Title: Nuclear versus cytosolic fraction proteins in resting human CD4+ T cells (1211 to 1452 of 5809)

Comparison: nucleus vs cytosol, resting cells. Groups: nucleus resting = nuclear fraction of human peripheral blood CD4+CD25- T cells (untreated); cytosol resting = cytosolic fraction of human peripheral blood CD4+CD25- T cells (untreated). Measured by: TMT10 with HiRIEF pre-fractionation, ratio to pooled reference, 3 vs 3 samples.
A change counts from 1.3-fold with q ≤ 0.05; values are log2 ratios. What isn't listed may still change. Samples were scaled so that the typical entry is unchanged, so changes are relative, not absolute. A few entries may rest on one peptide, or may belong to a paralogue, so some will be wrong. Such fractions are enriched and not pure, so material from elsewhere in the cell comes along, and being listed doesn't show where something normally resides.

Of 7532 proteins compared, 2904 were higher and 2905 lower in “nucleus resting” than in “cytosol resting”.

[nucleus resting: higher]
- Zinc finger protein 432 (ZNF432)	+2.5, 2/2 agree, q=0.001
- 12S rRNA N(4)-cytidine methyltransferase METTL15 (METTL15)	+2.5, 3/3 agree, q=0.002
- Histone-lysine N-methyltransferase 2C (KMT2C)	+2.5, 3/3 agree, q=0.0004
- mitochondrial transcription termination factor 1 (MTERF1)	+2.5, 3/3 agree, q=0.002
- MAU2 chromatid cohesion factor homolog (MAU2)	+2.5, 3/3 agree, q=0.0003
- Mediator of RNA polymerase II transcription subunit 10 (MED10)	+2.5, 3/3 agree, q=0.0004
- RE1-silencing transcription factor (REST)	+2.5, 3/3 agree, q=0.0003
- FGFR1 oncogene partner 2 (FGFR1OP2)	+2.5, 3/3 agree, q=0.0003
- ubiquitin specific peptidase 39 (USP39)	+2.5, 3/3 agree, q=0.0004
- Cyclin-dependent kinase 12 (CDK12)	+2.5, 3/3 agree, q=0.0004
- Chromosome alignment-maintaining phosphoprotein 1 (CHAMP1)	+2.5, 3/3 agree, q=0.0003
- Polycomb group RING finger protein 1 (PCGF1)	+2.5, 2/2 agree, q=0.002
- RNA-binding protein 28 (RBM28)	+2.5, 3/3 agree, q=0.0004
- Nuclear pore complex protein Nup98-Nup96 (NUP98)	+2.5, 3/3 agree, q=0.0006
- A-kinase anchor protein 8 (AKAP8)	+2.5, 3/3 agree, q=0.0004
- PR domain zinc finger protein 2 (PRDM2)	+2.5, 3/3 agree, q=0.0004
- DEAH-box helicase 33 (DHX33)	+2.5, 3/3 agree, q=0.0005
- Transcription initiation factor TFIID subunit 2 (TAF2)	+2.5, 3/3 agree, q=0.0004
- small nuclear ribonucleoprotein polypeptide E (SNRPE)	+2.5, 3/3 agree, q=0.0004
- polypyrimidine tract binding protein 2 (PTBP2)	+2.4, 2/2 agree, q=0.002
- WD40 repeat-containing protein SMU1 (SMU1)	+2.4, 3/3 agree, q=0.0005
- Retroelement silencing factor 1 (RESF1)	+2.4, 3/3 agree, q=0.0006
- Protein SPT2 homolog (SPTY2D1)	+2.4, 3/3 agree, q=0.0004
- Splicing factor 3B subunit 5 (SF3B5)	+2.4, 3/3 agree, q=0.0003
- Nucleoporin NDC1 (NDC1)	+2.4, 3/3 agree, q=0.0006
- Histone deacetylase 1 (HDAC1)	+2.4, 3/3 agree, q=0.0003
- IKAROS family zinc finger 2 (IKZF2)	+2.4, 2/2 agree, q=0.01
- transforming growth factor beta regulator 1 (TBRG1)	+2.4, 2/2 agree, q=0.03
- Cleavage and polyadenylation specificity factor subunit 2 (CPSF2)	+2.4, 3/3 agree, q=0.0003
- zinc finger protein 827 (ZNF827)	+2.4, 3/3 agree, q=0.0009
- Beta-catenin-like protein 1 (CTNNBL1)	+2.4, 3/3 agree, q=0.0003
- Gamma-adducin (ADD3)	+2.4, 3/3 agree, q=0.0004
- YEATS domain-containing protein 2 (YEATS2)	+2.4, 3/3 agree, q=0.0005
- ATP-dependent RNA helicase DHX8 (DHX8)	+2.4, 2/2 agree, q=0.001
- General transcription factor IIH subunit 5 (GTF2H5)	+2.4, 2/2 agree, q=0.002
- Nuclear body protein SP140 (SP140)	+2.4, 3/3 agree, q=0.0004
- Spliceosome RNA helicase DDX39B (DDX39B)	+2.4, 3/3 agree, q=0.0003
- Chromobox protein homolog 5 (CBX5)	+2.4, 3/3 agree, q=0.0004
- spectrin repeat containing nuclear envelope protein 2 (SYNE2)	+2.4, 2/2 agree, q=0.0007
- Nicotinamide/nicotinic acid mononucleotide adenylyltransferase 1 (NMNAT1)	+2.4, 3/3 agree, q=0.0003
- Suppressor of SWI4 1 homolog (PPAN)	+2.4, 3/3 agree, q=0.0004
- Transmembrane protein 160 (TMEM160)	+2.4, 3/3 agree, q=0.001
- NSE2/MMS21 homolog, SMC5-SMC6 complex SUMO ligase (NSMCE2)	+2.4, 3/3 agree, q=0.0006
- Nuclear valosin-containing protein-like (NVL)	+2.4, 3/3 agree, q=0.0005
- General transcription factor 3C polypeptide 1 (GTF3C1)	+2.4, 3/3 agree, q=0.0008
- Nuclear pore membrane glycoprotein 210 (NUP210)	+2.4, 3/3 agree, q=0.0007
- POU class 2 homeobox 2 (POU2F2)	+2.4, 2/2 agree, q=0.004
- Nuclear pore complex protein Nup107 (NUP107)	+2.4, 3/3 agree, q=0.0005
- RNA-binding protein 6 (RBM6)	+2.4, 3/3 agree, q=0.0005
- DNA-directed RNA polymerase I subunit RPA34 (POLR1G)	+2.4, 3/3 agree, q=0.003
- solute carrier family 35 member D2 (SLC35D2)	+2.4, 3/3 agree, q=0.003
- Very long chain fatty acid elongase 1 (ELOVL1)	+2.4, 2/2 agree, q=0.003
- KAT8 regulatory NSL complex subunit 1 (KANSL1)	+2.4, 3/3 agree, q=0.005
- Mitochondrial S-adenosylmethionine carrier protein (SLC25A26)	+2.4, 2/2 agree, q=0.002
- Unconventional myosin-Ig (MYO1G)	+2.4, 3/3 agree, q=0.0004
- Non-structural maintenance of chromosomes element 1 homolog (NSMCE1)	+2.4, 3/3 agree, q=0.0004
- Bromodomain-containing protein 9 (BRD9)	+2.4, 3/3 agree, q=0.0003
- Transcription factor MafK (MAFK)	+2.4, 3/3 agree, q=0.0006
- chondroitin polymerizing factor 2 (CHPF2)	+2.4, 2/2 agree, q=0.003
- Mediator of RNA polymerase II transcription subunit 9 (MED9)	+2.4, 3/3 agree, q=0.0003
- Transcription initiation factor TFIID subunit 9B (TAF9B)	+2.4, 3/3 agree, q=0.0009
- Histone lysine demethylase PHF8 (PHF8)	+2.4, 3/3 agree, q=0.0004
- Cytoskeleton-associated protein 4 (CKAP4)	+2.4, 3/3 agree, q=0.0003
- ESF1 homolog (ESF1)	+2.4, 3/3 agree, q=0.0004
- Striatin (STRN)	+2.4, 3/3 agree, q=0.0004
- SWI/SNF related, matrix associated, actin dependent regulator of chromatin, subfamily a, member 4 (SMARCA4)	+2.4, 3/3 agree, q=0.0003
- Bromodomain-containing protein 3 (BRD3)	+2.4, 3/3 agree, q=0.0007
- protection of telomeres 1 (POT1)	+2.4, 3/3 agree, q=0.0009
- Striatin-3 (STRN3)	+2.4, 3/3 agree, q=0.0004
- DNA polymerase subunit gamma-2 (POLG2)	+2.4, 3/3 agree, q=0.0004
- BRCA1-A complex subunit RAP80 (UIMC1)	+2.4, 3/3 agree, q=0.0007
- RRP15-like protein (RRP15)	+2.4, 3/3 agree, q=0.002
- Methyl-CpG-binding domain protein 4 (MBD4)	+2.4, 3/3 agree, q=0.0008
- Protein IWS1 homolog (IWS1)	+2.4, 3/3 agree, q=0.0003
- LIM domain and actin-binding protein 1 (LIMA1)	+2.4, 3/3 agree, q=0.0008
- C-C motif chemokine ligand 5 (CCL5)	+2.4, 3/3 agree, q=0.0003
- Spindlin-1 (SPIN1)	+2.4, 3/3 agree, q=0.0006
- E3 ubiquitin-protein ligase RNF168 (RNF168)	+2.4, 3/3 agree, q=0.006
- PAX3- and PAX7-binding protein 1 (PAXBP1)	+2.4, 3/3 agree, q=0.0003
- ATPase family AAA domain-containing protein 2B (ATAD2B)	+2.4, 3/3 agree, q=0.001
- Pre-mRNA-splicing factor CWC22 homolog (CWC22)	+2.4, 3/3 agree, q=0.0003
- ENSP00000447000.1	+2.4, 3/3 agree, q=0.0005
- CREB3 regulatory factor (CREBRF)	+2.4, 3/3 agree, q=0.003
- Nuclear pore complex protein Nup133 (NUP133)	+2.4, 3/3 agree, q=0.0005
- BPTF-associated chromatin complex component 1 (BACC1)	+2.4, 3/3 agree, q=0.002
- Nuclear pore complex protein Nup85 (NUP85)	+2.4, 3/3 agree, q=0.0005
- Ribosomal RNA small subunit methyltransferase NEP1 (EMG1)	+2.4, 3/3 agree, q=0.0005
- NEDD4-binding protein 2-like 2 (N4BP2L2)	+2.3, 3/3 agree, q=0.002
- PAP associated domain containing 4 (PAPD4)	+2.3, 3/3 agree, q=0.0008
- STAGA complex 65 subunit gamma (SUPT7L)	+2.3, 3/3 agree, q=0.0007
- Mediator of RNA polymerase II transcription subunit 31 (MED31)	+2.3, 2/2 agree, q=0.002
- BSCL2, seipin lipid droplet biogenesis associated (BSCL2)	+2.3, 2/2 agree, q=0.01
- Ribosomal RNA processing protein 1 homolog A (RRP1)	+2.3, 3/3 agree, q=0.0003
- Chromodomain-helicase-DNA-binding protein 4 (CHD4)	+2.3, 3/3 agree, q=0.0004
- Nuclear pore complex protein Nup93 (NUP93)	+2.3, 3/3 agree, q=0.001
- U5 small nuclear ribonucleoprotein 40 kDa protein (SNRNP40)	+2.3, 3/3 agree, q=0.0004
- Corepressor interacting with RBPJ 1 (CIR1)	+2.3, 3/3 agree, q=0.0003
- Mitochondrial mRNA pseudouridine synthase RPUSD3 (RPUSD3)	+2.3, 3/3 agree, q=0.0006
- U3 small nucleolar ribonucleoprotein protein IMP3 (IMP3)	+2.3, 3/3 agree, q=0.0004
- Sad1 and UNC84 domain containing 2 (SUN2)	+2.3, 2/2 agree, q=0.0009
- Centrosomal protein of 120 kDa (CEP120)	+2.3, 3/3 agree, q=0.0009
- E3 ubiquitin-protein ligase MSL2 (MSL2)	+2.3, 3/3 agree, q=0.0006
- U1 small nuclear ribonucleoprotein A (SNRPA)	+2.3, 3/3 agree, q=0.0004
- Cleavage stimulation factor subunit 2 tau variant (CSTF2T)	+2.3, 3/3 agree, q=0.0005
- Protein O-linked-mannose beta-1,4-N-acetylglucosaminyltransferase 2 (POMGNT2)	+2.3, 3/3 agree, q=0.0005
- tRNA pseudouridine synthase-like 1 (PUSL1)	+2.3, 3/3 agree, q=0.0003
- Recombining binding protein suppressor of hairless (RBPJ)	+2.3, 3/3 agree, q=0.0005
- Pre-mRNA-splicing factor SLU7 (SLU7)	+2.3, 3/3 agree, q=0.0004
- Deubiquitinase MYSM1 (MYSM1)	+2.3, 3/3 agree, q=0.0006
- GTP-binding protein 10 (GTPBP10)	+2.3, 3/3 agree, q=0.0004
- ATP-dependent RNA helicase DDX54 (DDX54)	+2.3, 3/3 agree, q=0.0007
- p21-activated protein kinase-interacting protein 1 (PAK1IP1)	+2.3, 3/3 agree, q=0.0005
- Protein MAK16 homolog (MAK16)	+2.3, 3/3 agree, q=0.001
- Mediator of RNA polymerase II transcription subunit 7 (MED7)	+2.3, 3/3 agree, q=0.0009
- U3 small nucleolar RNA-associated protein NOL7 (NOL7)	+2.3, 3/3 agree, q=0.0006
- Heterogeneous nuclear ribonucleoproteins C1/C2 (HNRNPC)	+2.3, 3/3 agree, q=0.03
- Protein TASOR 2 (TASOR2)	+2.3, 3/3 agree, q=0.0009
- 116 kDa U5 small nuclear ribonucleoprotein component (EFTUD2)	+2.3, 3/3 agree, q=0.0004
- apoptotic chromatin condensation inducer 1 (ACIN1)	+2.3, 3/3 agree, q=0.0005
- WD repeat-containing protein 75 (WDR75)	+2.3, 3/3 agree, q=0.001
- m7GpppN-mRNA hydrolase (DCP2)	+2.3, 3/3 agree, q=0.0006

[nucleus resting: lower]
- Thiopurine S-methyltransferase (TPMT)	-2.1, 3/3 agree, q=0.0004
- Eukaryotic translation initiation factor 3 subunit H (EIF3H)	-2.1, 3/3 agree, q=0.0003
- Mitogen-activated protein kinase 1 (MAPK1)	-2.1, 3/3 agree, q=0.0003
- Crk-like protein (CRKL)	-2.1, 3/3 agree, q=0.0003
- Septin-9 (SEPTIN9)	-2.1, 3/3 agree, q=0.0003
- Queuosine 5'-phosphate N-glycosylase/hydrolase (QNG1)	-2.1, 3/3 agree, q=0.0003
- Adenylyl cyclase-associated protein 1 (CAP1)	-2.1, 3/3 agree, q=0.001
- Lipoma-preferred partner (LPP)	-2.1, 3/3 agree, q=0.0004
- T-complex protein 11-like protein 2 (TCP11L2)	-2.1, 3/3 agree, q=0.0009
- Adaptin ear-binding coat-associated protein 1 (NECAP1)	-2.1, 3/3 agree, q=0.0004
- E3 ubiquitin-protein ligase HECTD3 (HECTD3)	-2.1, 3/3 agree, q=0.0004
- centrosomal protein 290 (CEP290)	-2.1, 2/2 agree, q=0.001
- Small glutamine-rich tetratricopeptide repeat-containing protein beta (SGTB)	-2.1, 3/3 agree, q=0.0004
- Heme-binding protein 2 (HEBP2)	-2.1, 3/3 agree, q=0.0003
- Autophagy protein 5 (ATG5)	-2.1, 3/3 agree, q=0.0003
- Guanylate-binding protein 4 (GBP4)	-2.1, 3/3 agree, q=0.0003
- Fructose-bisphosphate aldolase C (ALDOC)	-2.1, 3/3 agree, q=0.0003
- Calpain small subunit 1 (CAPNS1)	-2.1, 3/3 agree, q=0.0003
- AP-5 complex subunit mu-1 (AP5M1)	-2.1, 3/3 agree, q=0.0003
- glycogen synthase kinase 3 alpha (GSK3A)	-2.1, 3/3 agree, q=0.0008
- Eukaryotic translation initiation factor 3 subunit L (EIF3L)	-2.1, 3/3 agree, q=0.0003
- FCH domain only 1 (FCHO1)	-2.1, 3/3 agree, q=0.0003
- Signal transducing adapter molecule 1 (STAM)	-2.1, 3/3 agree, q=0.0009
- ArfGAP with SH3 domain, ankyrin repeat and PH domain 1 (ASAP1)	-2.1, 3/3 agree, q=0.0003
- V-type proton ATPase subunit H (ATP6V1H)	-2.1, 3/3 agree, q=0.0004
- Rho GTPase activating protein 4 (ARHGAP4)	-2.1, 3/3 agree, q=0.0003
- Transcription factor BTF3 (BTF3)	-2.1, 3/3 agree, q=0.0009
- MAP kinase-activated protein kinase 3 (MAPKAPK3)	-2.1, 3/3 agree, q=0.0006
- Ubiquitin carboxyl-terminal hydrolase 24 (USP24)	-2.1, 3/3 agree, q=0.0003
- adaptor protein, phosphotyrosine interacting with PH domain and leucine zipper 2 (APPL2)	-2.1, 3/3 agree, q=0.002
- Glycogen synthase kinase-3 beta (GSK3B)	-2.1, 3/3 agree, q=0.001
- Ankyrin repeat domain-containing protein 36B (ANKRD36B)	-2.1, 2/2 agree, q=0.0009
- Ubiquitin-like modifier-activating enzyme 5 (UBA5)	-2.1, 3/3 agree, q=0.0003
- Ras association domain-containing protein 2 (RASSF2)	-2.1, 3/3 agree, q=0.0003
- SH2/SH3 adapter protein NCK1 (NCK1)	-2.1, 3/3 agree, q=0.0003
- Transforming protein RhoA (RHOA)	-2.1, 3/3 agree, q=0.0004
- Arf-GAP with coiled-coil, ANK repeat and PH domain-containing protein 1 (ACAP1)	-2.1, 3/3 agree, q=0.0003
- BTB/POZ domain-containing protein KCTD12 (KCTD12)	-2.1, 3/3 agree, q=0.0003
- Beta-hexosaminidase subunit alpha (HEXA)	-2.1, 3/3 agree, q=0.0008
- Sulfotransferase 1B1 (SULT1B1)	-2.1, 3/3 agree, q=0.0003
- Protein SGT1 homolog (SUGT1)	-2.1, 3/3 agree, q=0.0004
- Prefoldin subunit 3 (VBP1)	-2.1, 3/3 agree, q=0.0004
- Kinesin-1 heavy chain (KIF5B)	-2.1, 3/3 agree, q=0.0003
- Rho GTPase-activating protein 18 (ARHGAP18)	-2.1, 3/3 agree, q=0.0004
- Protein CutA (CUTA)	-2.1, 3/3 agree, q=0.0003
- RCC1 domain-containing protein 1 (RCCD1)	-2.1, 2/2 agree, q=0.002
- Methylthioribulose-1-phosphate dehydratase (APIP)	-2.1, 3/3 agree, q=0.0003
- Kinesin-like protein KIF1B (KIF1B)	-2.1, 3/3 agree, q=0.0003
- NAD-capped RNA hydrolase NUDT12 (NUDT12)	-2.1, 3/3 agree, q=0.001
- prolyl endopeptidase (PREP)	-2.1, 3/3 agree, q=0.0004
- Protein phosphatase 1B (PPM1B)	-2.1, 3/3 agree, q=0.0003
- Tyrosine--tRNA ligase, cytoplasmic (YARS1)	-2.1, 3/3 agree, q=0.0003
- Rho guanine nucleotide exchange factor 6 (ARHGEF6)	-2.1, 3/3 agree, q=0.0003
- Eukaryotic initiation factor 4A-I (EIF4A1)	-2.1, 3/3 agree, q=0.0004
- MYG1 exonuclease (MYG1)	-2.1, 3/3 agree, q=0.0003
- Geranylgeranyl transferase type-2 subunit beta (RABGGTB)	-2.1, 3/3 agree, q=0.0003
- histone deacetylase 8 (HDAC8)	-2.1, 2/2 agree, q=0.03
- Autophagy-related protein 16-1 (ATG16L1)	-2.1, 3/3 agree, q=0.0003
- Rieske domain-containing protein (RFESD)	-2.1, 3/3 agree, q=0.0003
- transforming growth factor beta receptor associated protein 1 (TGFBRAP1)	-2.1, 3/3 agree, q=0.0003
- ADP-ribosylation factor 3 (ARF3)	-2.1, 3/3 agree, q=0.0008
- Ubiquitin-associated domain-containing protein 1 (UBAC1)	-2.1, 3/3 agree, q=0.0003
- ATP-binding cassette sub-family E member 1 (ABCE1)	-2.1, 3/3 agree, q=0.0003
- Ubiquitin carboxyl-terminal hydrolase 5 (USP5)	-2.1, 3/3 agree, q=0.0003
- Calpain-1 catalytic subunit (CAPN1)	-2.1, 3/3 agree, q=0.0003
- Alcohol dehydrogenase class-3 (ADH5)	-2.1, 3/3 agree, q=0.0003
- NF-kappa-B essential modulator (IKBKG)	-2.1, 3/3 agree, q=0.0003
- Protein DOP1B (DOP1B)	-2.1, 3/3 agree, q=0.0003
- Phosphatidylinositol 3,4,5-trisphosphate 5-phosphatase 1 (INPP5D)	-2.1, 3/3 agree, q=0.0003
- Caspase-7 (CASP7)	-2.1, 3/3 agree, q=0.0004
- Peroxisomal N(1)-acetyl-spermine/spermidine oxidase (PAOX)	-2.1, 3/3 agree, q=0.01
- Translation initiation factor eIF2 assembly protein (CDC123)	-2.1, 3/3 agree, q=0.0006
- GRB2-related adapter protein 2 (GRAP2)	-2.1, 3/3 agree, q=0.0003
- Huntingtin (HTT)	-2.1, 3/3 agree, q=0.0003
- GPN-loop GTPase 1 (GPN1)	-2.1, 3/3 agree, q=0.0003
- coiled-coil domain containing 53 (CCDC53)	-2.1, 3/3 agree, q=0.0007
- Prefoldin subunit 2 (PFDN2)	-2.1, 3/3 agree, q=0.0003
- Nuclear factor NF-kappa-B p100 subunit (NFKB2)	-2.1, 3/3 agree, q=0.0003
- aminopeptidase puromycin sensitive (NPEPPS)	-2.1, 3/3 agree, q=0.0003
- PDZ and LIM domain protein 5 (PDLIM5)	-2.1, 3/3 agree, q=0.0003
- Purine nucleoside phosphorylase (PNP)	-2.1, 3/3 agree, q=0.0003
- Ankyrin repeat domain-containing protein 16 (ANKRD16)	-2.1, 2/2 agree, q=0.001
- Myc box-dependent-interacting protein 1 (BIN1)	-2.1, 3/3 agree, q=0.0004
- Elongator complex protein 2 (ELP2)	-2.1, 3/3 agree, q=0.0003
- 14 kDa phosphohistidine phosphatase (PHPT1)	-2.1, 3/3 agree, q=0.0003
- Copine-3 (CPNE3)	-2.1, 3/3 agree, q=0.0004
- Sperm-associated antigen 7 (SPAG7)	-2.1, 3/3 agree, q=0.0003
- Vacuolar protein sorting-associated protein 8 homolog (VPS8)	-2.1, 3/3 agree, q=0.0003
- Leucine carboxyl methyltransferase 1 (LCMT1)	-2.1, 3/3 agree, q=0.0006
- Septin-10 (SEPTIN10)	-2.1, 2/2 agree, q=0.007
- Zinc finger ZZ-type and EF-hand domain-containing protein 1 (ZZEF1)	-2.1, 3/3 agree, q=0.0003
- Phenylalanine--tRNA ligase beta subunit (FARSB)	-2.1, 3/3 agree, q=0.0003
- sorcin (SRI)	-2.1, 3/3 agree, q=0.0007
- AN1-type zinc finger protein 6 (ZFAND6)	-2.1, 3/3 agree, q=0.0003
- Rho-associated protein kinase 1 (ROCK1)	-2.1, 3/3 agree, q=0.0003
- Lambda-crystallin homolog (CRYL1)	-2.1, 3/3 agree, q=0.002
- Phosphopantothenoylcysteine decarboxylase (PPCDC)	-2.1, 3/3 agree, q=0.0005
- Phosphoglucomutase-1 (PGM1)	-2.1, 3/3 agree, q=0.0003
- Rab GTPase-activating protein 1 (RABGAP1)	-2.1, 3/3 agree, q=0.0003
- ring finger protein 126 (RNF126)	-2.1, 3/3 agree, q=0.002
- 5'-deoxynucleotidase HDDC2 (HDDC2)	-2.1, 3/3 agree, q=0.0008
- Actin-histidine N-methyltransferase (SETD3)	-2.1, 3/3 agree, q=0.0004
- Cytosolic iron-sulfur assembly component 3 (CIAO3)	-2.1, 3/3 agree, q=0.0007
- Ribosome maturation protein SBDS (SBDS)	-2.1, 3/3 agree, q=0.0003
- Putative protein-lysine deacylase ABHD14B (ABHD14B)	-2.1, 3/3 agree, q=0.0003
- Cyclin-dependent kinase 2-interacting protein (CINP)	-2.1, 3/3 agree, q=0.0003
- Apoptosis-associated speck-like protein containing a CARD (PYCARD)	-2.1, 3/3 agree, q=0.0003
- Tubulin-folding cofactor B (TBCB)	-2.1, 3/3 agree, q=0.0003
- Protein kinase C delta type (PRKCD)	-2.1, 3/3 agree, q=0.0003
- four and a half LIM domains 1 (FHL1)	-2.1, 3/3 agree, q=0.0003
- Echinoderm microtubule-associated protein-like 4 (EML4)	-2.1, 3/3 agree, q=0.0004
- Mitogen-activated protein kinase kinase kinase 7 (MAP3K7)	-2.1, 3/3 agree, q=0.0004
- Protein kinase C and casein kinase substrate in neurons protein 2 (PACSIN2)	-2.1, 3/3 agree, q=0.0003
- Ubiquitin-conjugating enzyme E2 L3 (UBE2L3)	-2.1, 3/3 agree, q=0.0006
- Protein-lysine N-trimethyltransferase SMYD5 (SMYD5)	-2.1, 3/3 agree, q=0.0003
- SH3 domain-binding glutamic acid-rich-like protein 3 (SH3BGRL3)	-2.1, 3/3 agree, q=0.0003
- Microtubule-associated protein 4 (MAP4)	-2.1, 3/3 agree, q=0.0005
- Rho-associated protein kinase 2 (ROCK2)	-2.1, 3/3 agree, q=0.0003
- Arginine--tRNA ligase, cytoplasmic (RARS1)	-2.1, 3/3 agree, q=0.0003
- Protein unc-45 homolog A (UNC45A)	-2.1, 3/3 agree, q=0.0003
- EARP and GARP complex-interacting protein 1 (EIPR1)	-2.1, 3/3 agree, q=0.0003